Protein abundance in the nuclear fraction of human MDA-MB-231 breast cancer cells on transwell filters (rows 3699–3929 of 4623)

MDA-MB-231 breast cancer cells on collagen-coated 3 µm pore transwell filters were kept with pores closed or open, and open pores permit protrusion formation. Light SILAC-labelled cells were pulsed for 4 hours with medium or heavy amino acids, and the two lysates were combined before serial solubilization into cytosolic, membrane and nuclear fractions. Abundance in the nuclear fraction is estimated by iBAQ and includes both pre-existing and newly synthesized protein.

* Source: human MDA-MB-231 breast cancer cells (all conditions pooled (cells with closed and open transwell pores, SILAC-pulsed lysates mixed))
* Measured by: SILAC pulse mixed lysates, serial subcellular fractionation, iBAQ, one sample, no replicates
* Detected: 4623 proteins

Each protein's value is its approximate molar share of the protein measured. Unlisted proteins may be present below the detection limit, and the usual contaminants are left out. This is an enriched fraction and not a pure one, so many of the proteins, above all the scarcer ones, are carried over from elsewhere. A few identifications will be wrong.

| Rank | Gene name | Accession | Name | Abundance (ppm) |
| --- | --- | --- | --- | --- |
| 3699 | PRRC1 | Q96M27 | Protein PRRC1 | 1.9 |
| 3700 | ZNHIT2 | Q9UHR6 | Zinc finger HIT domain-containing protein 2 | 1.9 |
| 3701 | FYCO1 | Q9BQS8 | FYVE and coiled-coil domain-containing protein 1 | 1.9 |
| 3702 | MRPL9 | Q9BYD2 | Large ribosomal subunit protein bL9m | 1.9 |
| 3703 | CYTH3/CYTH2 | O43739 | Cytohesin-3 | 1.9 |
| 3704 | MIB1 | Q86YT6 | E3 ubiquitin-protein ligase MIB1 | 1.9 |
| 3705 | TRIM21 | P19474 | E3 ubiquitin-protein ligase TRIM21 | 1.9 |
| 3706 | UEVLD | Q8IX04 | Ubiquitin-conjugating enzyme E2 variant 3 | 1.9 |
| 3707 | PLEKHG3 | A1L390 | Pleckstrin homology domain-containing family G member 3 | 1.9 |
| 3708 | MPP1 | Q00013 | 55 kDa erythrocyte membrane protein | 1.9 |
| 3709 | MTERF3 | Q96E29 | Transcription termination factor 3, mitochondrial | 1.9 |
| 3710 | PRUNE1 | Q86TP1 | Exopolyphosphatase PRUNE1 | 1.9 |
| 3711 | NR1H2/NR1H3 | P55055 | Oxysterols receptor LXR-beta | 1.9 |
| 3712 | MRPL17 | Q9NRX2 | Large ribosomal subunit protein bL17m | 1.9 |
| 3713 | SCARB2 | Q14108 | Lysosome membrane protein 2 | 1.9 |
| 3714 | RAB31 | Q13636 | Ras-related protein Rab-31 | 1.9 |
| 3715 | CCDC167 | Q9P0B6 | Coiled-coil domain-containing protein 167 | 1.9 |
| 3716 | EIF2D | P41214 | Eukaryotic translation initiation factor 2D | 1.8 |
| 3717 | ASMTL | O95671 | Probable bifunctional dTTP/UTP pyrophosphatase/methyltransferase protein | 1.8 |
| 3718 | PEG10 | Q86TG7 | Retrotransposon-derived protein PEG10 | 1.8 |
| 3719 | SPEN | Q96T58 | Msx2-interacting protein | 1.8 |
| 3720 | GON7 | Q9BXV9 | EKC/KEOPS complex subunit GON7 | 1.8 |
| 3721 | VPS37B | Q9H9H4 | Vacuolar protein sorting-associated protein 37B | 1.8 |
| 3722 | TDP2 | O95551 | Tyrosyl-DNA phosphodiesterase 2 | 1.8 |
| 3723 | SPATS2 | Q86XZ4 | Spermatogenesis-associated serine-rich protein 2 | 1.8 |
| 3724 | FAM118B | Q9BPY3 | Protein FAM118B | 1.8 |
| 3725 | MTX1 | Q13505 | Metaxin-1 | 1.8 |
| 3726 | TAB1 | Q15750 | TGF-beta-activated kinase 1 and MAP3K7-binding protein 1 | 1.8 |
| 3727 | NHSL3 | Q9P206 | NHS-like protein 3 | 1.8 |
| 3728 | CMIP | Q8IY22 | C-Maf-inducing protein | 1.8 |
| 3729 | CIC | Q96RK0 | Protein capicua homolog | 1.8 |
| 3730 | SEMG1 | P04279 | Semenogelin-1 | 1.8 |
| 3731 | SLC25A12 | O75746 | Electrogenic aspartate/glutamate antiporter SLC25A12, mitochondrial | 1.8 |
| 3732 | TAB3 | Q8N5C8 | TGF-beta-activated kinase 1 and MAP3K7-binding protein 3 | 1.8 |
| 3733 | RPUSD3 | Q6P087 | Mitochondrial mRNA pseudouridine synthase RPUSD3 | 1.8 |
| 3734 | NCDN | Q9UBB6 | Neurochondrin | 1.8 |
| 3735 | TBC1D13 | Q9NVG8 | TBC1 domain family member 13 | 1.8 |
| 3736 | SGTB | Q96EQ0 | Small glutamine-rich tetratricopeptide repeat-containing protein beta | 1.8 |
| 3737 | STRN | O43815 | Striatin | 1.8 |
| 3738 | FKRP | Q9H9S5 | Ribitol 5-phosphate transferase FKRP | 1.8 |
| 3739 | UBP1 | Q9NZI7 | Upstream-binding protein 1 | 1.8 |
| 3740 | AAMP | Q13685 | Angio-associated migratory cell protein | 1.8 |
| 3741 | COMMD10 | Q9Y6G5 | COMM domain-containing protein 10 | 1.8 |
| 3742 | UGCG | Q16739 | Ceramide glucosyltransferase | 1.8 |
| 3743 | YTHDF1 | Q9BYJ9 | YTH domain-containing family protein 1 | 1.8 |
| 3744 | COG6 | Q9Y2V7 | Conserved oligomeric Golgi complex subunit 6 | 1.8 |
| 3745 | RNF213 | Q63HN8 | E3 ubiquitin-protein ligase RNF213 | 1.8 |
| 3746 | SLC12A2 | P55011 | Solute carrier family 12 member 2 | 1.8 |
| 3747 | PNPLA8 | Q9NP80 | Calcium-independent phospholipase A2-gamma | 1.8 |
| 3748 | WDHD1 | O75717 | WD repeat and HMG-box DNA-binding protein 1 | 1.8 |
| 3749 | GALNT7 | Q86SF2 | N-acetylgalactosaminyltransferase 7 | 1.8 |
| 3750 | ZHX2 | Q9Y6X8 | Zinc fingers and homeoboxes protein 2 | 1.7 |
| 3751 | GPC1 | P35052 | Glypican-1 | 1.7 |
| 3752 | WNK1 | Q9H4A3 | Serine/threonine-protein kinase WNK1 | 1.7 |
| 3753 | CPVL | Q9H3G5 | Probable serine carboxypeptidase CPVL | 1.7 |
| 3754 | IKBKG | Q9Y6K9 | NF-kappa-B essential modulator | 1.7 |
| 3755 | FASTKD5 | Q7L8L6 | FAST kinase domain-containing protein 5, mitochondrial | 1.7 |
| 3756 | LIN54 | Q6MZP7 | Protein lin-54 homolog | 1.7 |
| 3757 | MYC | P01106 | Myc proto-oncogene protein | 1.7 |
| 3758 | MOCS3 | O95396 | Adenylyltransferase and sulfurtransferase MOCS3 | 1.7 |
| 3759 | STK39 | Q9UEW8 | STE20/SPS1-related proline-alanine-rich protein kinase | 1.7 |
| 3760 | IRAK1 | P51617 | Interleukin-1 receptor-associated kinase 1 | 1.7 |
| 3761 | MCAT | Q8IVS2 | Malonyl-CoA-acyl carrier protein transacylase, mitochondrial | 1.7 |
| 3762 | NISCH | Q9Y2I1 | Nischarin | 1.7 |
| 3763 | MED25 | Q71SY5 | Mediator of RNA polymerase II transcription subunit 25 | 1.7 |
| 3764 | HIBCH | Q6NVY1 | 3-hydroxyisobutyryl-CoA hydrolase, mitochondrial | 1.7 |
| 3765 | ZBTB11 | O95625 | Zinc finger and BTB domain-containing protein 11 | 1.7 |
| 3766 | SMARCAD1 | Q9H4L7 | SWI/SNF-related matrix-associated actin-dependent regulator of chromatin subfamily A containing DEAD/H box 1 | 1.7 |
| 3767 | PRAG1 | Q86YV5 | Inactive tyrosine-protein kinase PRAG1 | 1.7 |
| 3768 | SPAST | Q9UBP0 | Spastin | 1.7 |
| 3769 | RNGTT | O60942 | mRNA-capping enzyme | 1.7 |
| 3770 | DYSF | O75923 | Dysferlin | 1.7 |
| 3771 | UAP1L1 | Q3KQV9 | UDP-N-acetylhexosamine pyrophosphorylase-like protein 1 | 1.7 |
| 3772 | PMM1 | Q92871 | Phosphomannomutase 1 | 1.7 |
| 3773 | MAP7D3 | Q8IWC1 | MAP7 domain-containing protein 3 | 1.7 |
| 3774 | PIK3R4 | Q99570 | Phosphoinositide 3-kinase regulatory subunit 4 | 1.7 |
| 3775 | RHOD | O00212 | Rho-related GTP-binding protein RhoD | 1.7 |
| 3776 | PNPLA2 | Q96AD5 | Patatin-like phospholipase domain-containing protein 2 | 1.7 |
| 3777 | PALS1 | Q8N3R9 | Protein PALS1 | 1.7 |
| 3778 | PRORP | O15091 | Mitochondrial ribonuclease P catalytic subunit | 1.7 |
| 3779 | DOHH | Q9BU89 | Deoxyhypusine hydroxylase | 1.7 |
| 3780 | CXorf38 | Q8TB03 | Uncharacterized protein CXorf38 | 1.7 |
| 3781 | GET4 | Q7L5D6 | Golgi to ER traffic protein 4 homolog | 1.7 |
| 3782 | POFUT1 | Q9H488 | GDP-fucose protein O-fucosyltransferase 1 | 1.7 |
| 3783 | SUDS3 | Q9H7L9 | Sin3 histone deacetylase corepressor complex component SDS3 | 1.6 |
| 3784 | FBXO11 | Q86XK2 | F-box only protein 11 | 1.6 |
| 3785 | PDK1 | Q15118 | [Pyruvate dehydrogenase (acetyl-transferring)] kinase isozyme 1, mitochondrial | 1.6 |
| 3786 | ANKLE2 | Q86XL3 | Ankyrin repeat and LEM domain-containing protein 2 | 1.6 |
| 3787 | ANKRD17 | O75179 | Ankyrin repeat domain-containing protein 17 | 1.6 |
| 3788 | ZFAND1 | Q8TCF1 | AN1-type zinc finger protein 1 | 1.6 |
| 3789 | TMPPE | Q6ZT21 | Transmembrane protein with metallophosphoesterase domain | 1.6 |
| 3790 | ZNF592 | Q92610 | Zinc finger protein 592 | 1.6 |
| 3791 | IPO11 | Q9UI26 | Importin-11 | 1.6 |
| 3792 | GULP1 | Q9UBP9 | PTB domain-containing engulfment adapter protein 1 | 1.6 |
| 3793 | INO80 | Q9ULG1 | Chromatin-remodeling ATPase INO80 | 1.6 |
| 3794 | NOB1 | Q9ULX3 | RNA-binding protein NOB1 | 1.6 |
| 3795 | POLRMT | O00411 | DNA-directed RNA polymerase, mitochondrial | 1.6 |
| 3796 | ATR | Q13535 | Serine/threonine-protein kinase ATR | 1.6 |
| 3797 | MAP3K3 | Q99759 | Mitogen-activated protein kinase kinase kinase 3 | 1.6 |
| 3798 | VPS33A | Q96AX1 | Vacuolar protein sorting-associated protein 33A | 1.6 |
| 3799 | NCAPG2 | Q86XI2 | Condensin-2 complex subunit G2 | 1.6 |
| 3800 | PIK3C3 | Q8NEB9 | Phosphatidylinositol 3-kinase catalytic subunit type 3 | 1.6 |
| 3801 | UBASH3B | Q8TF42 | Ubiquitin-associated and SH3 domain-containing protein B | 1.6 |
| 3802 | UBA2 | Q9UBT2 | SUMO-activating enzyme subunit 2 | 1.6 |
| 3803 | SLC39A10 | Q9ULF5 | Zinc transporter ZIP10 | 1.6 |
| 3804 | CTU1 | Q7Z7A3 | Cytoplasmic tRNA 2-thiolation protein 1 | 1.6 |
| 3805 | UBR5 | O95071 | E3 ubiquitin-protein ligase UBR5 | 1.6 |
| 3806 | CASP10 | Q92851 | Caspase-10 | 1.6 |
| 3807 | TOP3A | Q13472 | DNA topoisomerase 3-alpha | 1.6 |
| 3808 | ERAL1 | O75616 | GTPase Era, mitochondrial | 1.6 |
| 3809 | RNF114 | Q9Y508 | E3 ubiquitin-protein ligase RNF114 | 1.6 |
| 3810 | DYM | Q7RTS9 | Dymeclin | 1.6 |
| 3811 | KDM6A/UTY | O15550 | Lysine-specific demethylase 6A | 1.6 |
| 3812 | NT5C3B | Q969T7 | 7-methylguanosine phosphate-specific 5'-nucleotidase | 1.6 |
| 3813 | HELZ2 | Q9BYK8 | 3'-5' exoribonuclease HELZ2 | 1.6 |
| 3814 | KNTC1 | P50748 | Kinetochore-associated protein 1 | 1.6 |
| 3815 | LANCL2 | Q9NS86 | LanC-like protein 2 | 1.6 |
| 3816 | SCAMP1 | O15126 | Secretory carrier-associated membrane protein 1 | 1.6 |
| 3817 | RAB32 | Q13637 | Ras-related protein Rab-32 | 1.6 |
| 3818 | PHC3 | Q8NDX5 | Polyhomeotic-like protein 3 | 1.6 |
| 3819 | EVI5 | O60447 | Ecotropic viral integration site 5 protein homolog | 1.5 |
| 3820 | AARS2 | Q5JTZ9 | Alanine--tRNA ligase, mitochondrial | 1.5 |
| 3821 | RNF169 | Q8NCN4 | E3 ubiquitin-protein ligase RNF169 | 1.5 |
| 3822 | SEC24A | O95486 | Protein transport protein Sec24A | 1.5 |
| 3823 | DCUN1D1 | Q96GG9 | DCN1-like protein 1 | 1.5 |
| 3824 | TLN2 | Q9Y4G6 | Talin-2 | 1.5 |
| 3825 | LRRC1 | Q9BTT6 | Leucine-rich repeat-containing protein 1 | 1.5 |
| 3826 | WWP2 | O00308 | NEDD4-like E3 ubiquitin-protein ligase WWP2 | 1.5 |
| 3827 | TRMT61A | Q96FX7 | tRNA (adenine(58)-N(1))-methyltransferase catalytic subunit TRMT61A | 1.5 |
| 3828 | ZNF217 | O75362 | Zinc finger protein 217 | 1.5 |
| 3829 | LRRC57 | Q8N9N7 | Leucine-rich repeat-containing protein 57 | 1.5 |
| 3830 | POLA2 | Q14181 | DNA polymerase alpha subunit B | 1.5 |
| 3831 | YRDC | Q86U90 | Threonylcarbamoyl-AMP synthase | 1.5 |
| 3832 | IPO13 | O94829 | Importin-13 | 1.5 |
| 3833 | LRRC8E | Q6NSJ5 | Volume-regulated anion channel subunit LRRC8E | 1.5 |
| 3834 | RBL1 | P28749 | Retinoblastoma-like protein 1 | 1.5 |
| 3835 | ZNF644 | Q9H582 | Zinc finger protein 644 | 1.5 |
| 3836 | FAM8A1 | Q9UBU6 | Protein FAM8A1 | 1.5 |
| 3837 | SRPK2 | P78362 | SRSF protein kinase 2 | 1.5 |
| 3838 | LTV1 | Q96GA3 | Protein LTV1 homolog | 1.5 |
| 3839 | MKRN2 | Q9H000 | E3 ubiquitin-protein ligase makorin-2 | 1.5 |
| 3840 | ABCC1 | P33527 | Multidrug resistance-associated protein 1 | 1.5 |
| 3841 | NCOA3 | Q9Y6Q9 | Nuclear receptor coactivator 3 | 1.5 |
| 3842 | EFR3A | Q14156 | Protein EFR3 homolog A | 1.5 |
| 3843 | VAV2 | P52735 | Guanine nucleotide exchange factor VAV2 | 1.5 |
| 3844 | CFAP54 | Q96N23 | Cilia- and flagella-associated protein 54 | 1.5 |
| 3845 | OVCA2 | Q8WZ82 | Esterase OVCA2 | 1.5 |
| 3846 | BLTP3B | A0JNW5 | Bridge-like lipid transfer protein family member 3B | 1.5 |
| 3847 | FAM114A2 | Q9NRY5 | Protein FAM114A2 | 1.5 |
| 3848 | GLUL | P15104 | Glutamine synthetase | 1.5 |
| 3849 | DNAJB4 | Q9UDY4 | DnaJ homolog subfamily B member 4 | 1.5 |
| 3850 | MRPL22 | Q9NWU5 | Large ribosomal subunit protein uL22m | 1.5 |
| 3851 | MYL6B | P14649 | Myosin light chain 6B | 1.5 |
| 3852 | SORBS2 | O94875 | Sorbin and SH3 domain-containing protein 2 | 1.5 |
| 3853 | JAK1 | P23458 | Tyrosine-protein kinase JAK1 | 1.5 |
| 3854 | FAM120C | Q9NX05 | Constitutive coactivator of PPAR-gamma-like protein 2 | 1.5 |
| 3855 | PI4KA | P42356 | Phosphatidylinositol 4-kinase alpha | 1.5 |
| 3856 | GOLPH3L | Q9H4A5 | Golgi phosphoprotein 3-like | 1.5 |
| 3857 | TRIM47 | Q96LD4 | E3 ubiquitin-protein ligase TRIM47 | 1.4 |
| 3858 | GPAT4 | Q86UL3 | Glycerol-3-phosphate acyltransferase 4 | 1.4 |
| 3859 | CHD8 | Q9HCK8 | Chromodomain-helicase-DNA-binding protein 8 | 1.4 |
| 3860 | ARFGEF1 | Q9Y6D6 | Brefeldin A-inhibited guanine nucleotide-exchange protein 1 | 1.4 |
| 3861 | ZNF131 | P52739 | Zinc finger protein 131 | 1.4 |
| 3862 | SUCLA2 | Q9P2R7 | Succinate--CoA ligase [ADP-forming] subunit beta, mitochondrial | 1.4 |
| 3863 | THBD | P07204 | Thrombomodulin | 1.4 |
| 3864 | MAEA | Q7L5Y9 | E3 ubiquitin-protein transferase MAEA | 1.4 |
| 3865 | ADAM17 | P78536 | Disintegrin and metalloproteinase domain-containing protein 17 | 1.4 |
| 3866 | TMEM120A | Q9BXJ8 | Transmembrane protein 120A | 1.4 |
| 3867 | LRRC8C | Q8TDW0 | Volume-regulated anion channel subunit LRRC8C | 1.4 |
| 3868 | CDK4 | P11802 | Cyclin-dependent kinase 4 | 1.4 |
| 3869 | JADE2 | Q9NQC1 | E3 ubiquitin-protein ligase Jade-2 | 1.4 |
| 3870 | TTC12 | Q9H892 | Tetratricopeptide repeat protein 12 | 1.4 |
| 3871 | RABGGTA | Q92696 | Geranylgeranyl transferase type-2 subunit alpha | 1.4 |
| 3872 | ALDH16A1 | Q8IZ83 | Aldehyde dehydrogenase family 16 member A1 | 1.4 |
| 3873 | RAPGEF1 | Q13905 | Rap guanine nucleotide exchange factor 1 | 1.4 |
| 3874 | RRM2 | P31350 | Ribonucleoside-diphosphate reductase subunit M2 | 1.4 |
| 3875 | ORMDL3 | Q8N138 | ORM1-like protein 3 | 1.4 |
| 3876 | SMARCAL1 | Q9NZC9 | SWI/SNF-related matrix-associated actin-dependent regulator of chromatin subfamily A-like protein 1 | 1.4 |
| 3877 | TPP2 | P29144 | Tripeptidyl-peptidase 2 | 1.4 |
| 3878 | KIF1B | O60333 | Kinesin-like protein KIF1B | 1.4 |
| 3879 | CARMIL1 | Q5VZK9 | F-actin-uncapping protein LRRC16A | 1.4 |
| 3880 | ZNF574 | Q6ZN55 | Zinc finger protein 574 | 1.4 |
| 3881 | UBA7 | P41226 | Ubiquitin-like modifier-activating enzyme 7 | 1.4 |
| 3882 | CDK5RAP2 | Q96SN8 | CDK5 regulatory subunit-associated protein 2 | 1.4 |
| 3883 | SLC27A4 | Q6P1M0 | Long-chain fatty acid transport protein 4 | 1.4 |
| 3884 | HSPA14 | Q0VDF9 | Heat shock 70 kDa protein 14 | 1.4 |
| 3885 | PHF8 | Q9UPP1 | Histone lysine demethylase PHF8 | 1.4 |
| 3886 | INTS9 | Q9NV88 | Integrator complex subunit 9 | 1.4 |
| 3887 | TTK | P33981 | Dual specificity protein kinase TTK | 1.4 |
| 3888 | KNSTRN | Q9Y448 | Small kinetochore-associated protein | 1.4 |
| 3889 | PSMG2 | Q969U7 | Proteasome assembly chaperone 2 | 1.4 |
| 3890 | SMG9 | Q9H0W8 | Nonsense-mediated mRNA decay factor SMG9 | 1.4 |
| 3891 | CLASRP | Q8N2M8 | CLK4-associating serine/arginine rich protein | 1.4 |
| 3892 | EP300 | Q09472 | Histone acetyltransferase p300 | 1.4 |
| 3893 | CENPE | Q02224 | Centromere-associated protein E | 1.4 |
| 3894 | CHD1L | Q86WJ1 | Chromodomain-helicase-DNA-binding protein 1-like | 1.4 |
| 3895 | PYCR3 | Q53H96 | Pyrroline-5-carboxylate reductase 3 | 1.4 |
| 3896 | ABLIM3 | O94929 | Actin-binding LIM protein 3 | 1.4 |
| 3897 | STX16 | O14662 | Syntaxin-16 | 1.4 |
| 3898 | CEMIP | Q8WUJ3 | Cell migration-inducing and hyaluronan-binding protein | 1.4 |
| 3899 | FNBP1 | Q96RU3 | Formin-binding protein 1 | 1.3 |
| 3900 | GRIPAP1 | Q4V328 | GRIP1-associated protein 1 | 1.3 |
| 3901 | STX3 | Q13277 | Syntaxin-3 | 1.3 |
| 3902 | AGRN | O00468 | Agrin | 1.3 |
| 3903 | F5H0B0 | F5H0B0 |  | 1.3 |
| 3904 | GBP2 | P32456 | Guanylate-binding protein 2 | 1.3 |
| 3905 | CWF19L1 | Q69YN2 | CWF19-like protein 1 | 1.3 |
| 3906 | MYO19 | Q96H55 | Unconventional myosin-XIX | 1.3 |
| 3907 | IL6ST | P40189 | Interleukin-6 receptor subunit beta | 1.3 |
| 3908 | DNAJC2 | Q99543 | DnaJ homolog subfamily C member 2 | 1.3 |
| 3909 | HEATR5B | Q9P2D3 | HEAT repeat-containing protein 5B | 1.3 |
| 3910 | OTUD4 | Q01804 | OTU domain-containing protein 4 | 1.3 |
| 3911 | NUDCD3 | Q8IVD9 | NudC domain-containing protein 3 | 1.3 |
| 3912 | ESCO1 | Q5FWF5 | N-acetyltransferase ESCO1 | 1.3 |
| 3913 | CENPN | Q96H22 | Centromere protein N | 1.3 |
| 3914 | SH2D4A | Q9H788 | SH2 domain-containing protein 4A | 1.3 |
| 3915 | C2CD5 | Q86YS7 | C2 domain-containing protein 5 | 1.3 |
| 3916 | MICALL2 | Q8IY33 | MICAL-like protein 2 | 1.3 |
| 3917 | SP110 | Q9HB58 | Sp110 nuclear body protein | 1.3 |
| 3918 | RHBDF2 | Q6PJF5 | Inactive rhomboid protein 2 | 1.3 |
| 3919 | USP30 | Q70CQ3 | Ubiquitin carboxyl-terminal hydrolase 30 | 1.3 |
| 3920 | DTX3L | Q8TDB6 | E3 ubiquitin-protein ligase DTX3L | 1.3 |
| 3921 | KCTD9 | Q7L273 | BTB/POZ domain-containing protein KCTD9 | 1.3 |
| 3922 | AMY2B/AMY2A | P19961 | Alpha-amylase 2B | 1.3 |
| 3923 | PARP12 | Q9H0J9 | Protein mono-ADP-ribosyltransferase PARP12 | 1.3 |
| 3924 | PMS2 | P54278 | Mismatch repair endonuclease PMS2 | 1.3 |
| 3925 | NUDT19 | A8MXV4 | Acyl-coenzyme A diphosphatase NUDT19 | 1.3 |
| 3926 | XPNPEP3 | Q9NQH7 | Xaa-Pro aminopeptidase 3 | 1.3 |
| 3927 | SNX4 | O95219 | Sorting nexin-4 | 1.3 |
| 3928 | PDCD2L | Q9BRP1 | Programmed cell death protein 2-like | 1.3 |
| 3929 | SETD2 | Q9BYW2 | Histone-lysine N-methyltransferase SETD2 | 1.3 |